TG 19:1_18:1_18:2

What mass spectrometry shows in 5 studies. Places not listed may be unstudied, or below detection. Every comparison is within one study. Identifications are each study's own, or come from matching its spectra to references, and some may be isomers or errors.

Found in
- bone (Homo sapiens)	1 study
- A375 cells (Homo sapiens)	1 study
- MIA PaCa-2 cells (Homo sapiens)	1 study
- dorsolateral prefrontal cortex (Homo sapiens)	1 study
- liver (Mus musculus)	1 study

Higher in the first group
- liver of chow-fed mice | hepatocyte-specific Fitm2 knockout vs floxed control | 2.2x (n=5)